Homo sapiens SLC35F1, Solute carrier family 35 member F1 [Q5T1Q4]

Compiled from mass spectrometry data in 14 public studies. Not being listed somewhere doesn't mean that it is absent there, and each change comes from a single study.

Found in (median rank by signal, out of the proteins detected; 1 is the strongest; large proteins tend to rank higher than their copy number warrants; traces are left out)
- frontal lobe	rank 1800 of 3000 (1 study)
- iPSC-derived cortical neurons	rank 2800 of 4600 (1 study)
- iPSC-derived astrocytes (Homo sapiens with JC polyomavirus)	rank 4000 of 7600 (1 study)
- iPSC-derived neurons	rank 4100 of 7500 (2 studies, 3900 to 4400)
- differentiated neural progenitor cells	rank 3900 of 5900 (1 study)
- HEK293T cells	rank 5600 of 8200 (2 studies, 4500 to 6800)

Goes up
- 10-week cortical organoids differentiated from human induced pluripotent stem cells vs human induced pluripotent stem cells (UCLiOO017-A-1 line) | cortical organoids (IDMA medium) vs undifferentiated iPSCs | quantified only in IDMA organoid (n=3)
- human neural stem cells differentiated in culture for 14 days vs human neural stem cells in culture | 14 days of differentiation (PBS) vs undifferentiated | 1.9-fold (n=3)

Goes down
- human HEK293T cells | abasic-modified miR-34a vs negative control siRNA | 1.3-fold (n=5)
- human HEK293T cells | MARCHF6 knockout vs non-targeting control | 2.2-fold (n=3)

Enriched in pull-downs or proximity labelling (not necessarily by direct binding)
- anti-GFP BiCAP pull-downs from human HEK293T cells co-expressing V1 and V2 constructs | FAM134B BiCAP pull-down vs control vector pull-down | quantified only in FAM134B (n=3)
- anti-GFP BiCAP pull-downs from human HEK293T cells co-expressing V1 and V2 constructs | FAM134B BiCAP pull-down vs control vector pull-down, both with Torin 1 | quantified only in FAM134B Torin (n=3)
- streptavidin pull-downs from patient-derived glioblastoma culture U3047MG | endocytosed biotinylated capture vs control capture, hypoxia | quantified only in Endocytosed hypoxia (n=3)
- anti-GFP pull-downs from human U2OS cells | GFP-FAM134B pull-down vs GFP alone | quantified only in FAM134B DMSO (n=3)